## Hunk Hormonally up-regulated neu tumor-associated kinase, Mus musculus

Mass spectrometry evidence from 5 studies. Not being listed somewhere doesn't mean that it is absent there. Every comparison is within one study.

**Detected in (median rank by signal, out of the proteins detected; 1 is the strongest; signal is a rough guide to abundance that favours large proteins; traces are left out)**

- mast cells; no. 1900 of 6600 (1 study)

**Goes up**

- 2i + LIF medium vs serum + LIF medium — 46C mouse embryonic stem cells — 3.4× (n=2)

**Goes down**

- 6-AN/Cys@ZIF-8 (24 h) vs untreated — mouse Hepa1-6 hepatoma cells — 1.5× (n=4)
- IgE and IL-33 vs untreated — cultured primary mouse mast cells — 1.6× (n=4)
- IL-4 and IL-33 vs untreated — cultured primary mouse mast cells — 1.7× (n=4)
- IgE, IL-4 and IL-33 vs untreated — cultured primary mouse mast cells — 1.7× (n=4)

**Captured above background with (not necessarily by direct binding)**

- PSD95 turboID vs cytosolic turboID — streptavidin pull-downs of biotinylated proteins from mouse cortical neurons — 4.9× (n=2)
- PSD95 turboID vs no turboID — streptavidin pull-downs of biotinylated proteins from mouse cortical neurons — quantified only in PSD95 turboID (n=2)
- PSD95 intrabody-TurboID vs control TurboID, wild-type mice, 1 month — biotinylated proteins captured from hippocampal CA1 pyramidal neurons of mice — 5.2× (n=4)
- PSD95 intrabody-TurboID vs control TurboID, AppNL-G-F mice, 1 month — biotinylated proteins captured from hippocampal CA1 pyramidal neurons of mice — 3.8× (n=4)
- PSD95 intrabody-TurboID vs control TurboID, wild-type mice, 6 months — biotinylated proteins captured from hippocampal CA1 pyramidal neurons of mice — 5.2× (n=4)
- PSD95 intrabody-TurboID vs control TurboID, AppNL-G-F mice, 6 months — biotinylated proteins captured from hippocampal CA1 pyramidal neurons of mice — 6.4× (n=4); this study has 4 more such comparisons
- PSD-targeted TurboID vs no TurboID — streptavidin pull-downs from somatosensory cortex of Tlx3-Cre mice (layer 5 IT neurons) — quantified only in Tlx3 PSD (n=2)
- PSD-targeted TurboID vs cytoplasmic TurboID — streptavidin pull-downs from somatosensory cortex of Tlx3-Cre mice (layer 5 IT neurons) — 5.4× (n=3)